Bos taurus TMEM30A Cell cycle control protein 50A [Q17QL5]

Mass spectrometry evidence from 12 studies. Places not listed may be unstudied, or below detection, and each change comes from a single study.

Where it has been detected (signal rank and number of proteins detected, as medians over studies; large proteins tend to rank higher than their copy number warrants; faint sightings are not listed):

• cumulus cells	rank 430 of 2100 (1 study)
• sperm	rank 570 of 1700 (3 studies, 480 to 870)
• arcuate nucleus	rank 1400 of 4300 (1 study)
• blastocyst	rank 1600 of 2300 (1 study)
• kidney	rank 2700 of 5200 (1 study)
• granulosa cells	rank 2500 of 4100 (1 study)
• myoblasts	rank 2800 of 4800 (1 study)
• testis	rank 2700 of 4400 (1 study)
• anterior pituitary	rank 2500 of 3800 (1 study)

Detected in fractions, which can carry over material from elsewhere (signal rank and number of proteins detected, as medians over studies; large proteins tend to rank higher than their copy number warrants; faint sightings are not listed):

• seminal plasma, extracellular vesicles	rank 110 of 1800 (1 study)
• rod outer segments, membranes	rank 260 of 2900 (1 study)